Mars, Methionine--tRNA ligase, cytoplasmic, Rattus norvegicus [D3Z941]

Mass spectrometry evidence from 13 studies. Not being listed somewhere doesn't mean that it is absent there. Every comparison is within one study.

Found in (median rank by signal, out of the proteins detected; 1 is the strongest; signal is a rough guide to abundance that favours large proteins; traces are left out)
- spermatids | no. 300 of 4200 (1 study)
- spermatocytes | no. 300 of 4300 (1 study)
- R28 cells | no. 300 of 4200 (1 study)
- neurointermediate lobe of pituitary | no. 470 of 7400 (2 studies, 410 to 520)
- Sertoli cells | no. 410 of 4400 (1 study)
- heart primordium | no. 720 of 7200 (1 study)
- PC12 cells | no. 560 of 3600 (1 study)
- primitive heart tube | no. 810 of 7100 (1 study)
- heart left ventricle | no. 600 of 3300 (2 studies, 540 to 680)
- left atrium | no. 820 of 5600 (1 study)
- right atrium | no. 910 of 5700 (1 study)
- left ventricle | no. 900 of 5400 (1 study)
- thymus | no. 770 of 3800 (1 study)
- oligodendrocyte precursor cells | no. 770 of 3400 (1 study)
- right ventricle | no. 1000 of 5300 (1 study)
- colon | no. 1100 of 1800 (1 study)

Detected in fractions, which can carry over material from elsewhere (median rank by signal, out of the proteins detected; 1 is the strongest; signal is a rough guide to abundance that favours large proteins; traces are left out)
- L6 myoblasts, membranes | no. 780 of 6200 (1 study)